**Phaeodactylum tricornutum Small ribosomal subunit protein uS8c (rps8) [A0T0J2]**

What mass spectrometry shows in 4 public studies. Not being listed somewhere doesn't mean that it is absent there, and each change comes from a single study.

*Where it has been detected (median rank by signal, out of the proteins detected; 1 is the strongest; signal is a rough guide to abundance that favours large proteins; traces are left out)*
- cultured cells | no. 440 of 3100 (4 studies, 100 to 1200)
- cultured cells (Phaeodactylum tricornutum with Marinobacter sp.) | no. 1400 of 4300 (1 study)
- cultured cells (Phaeodactylum tricornutum with Rhodophyticola sp.) | no. 1500 of 4600 (1 study)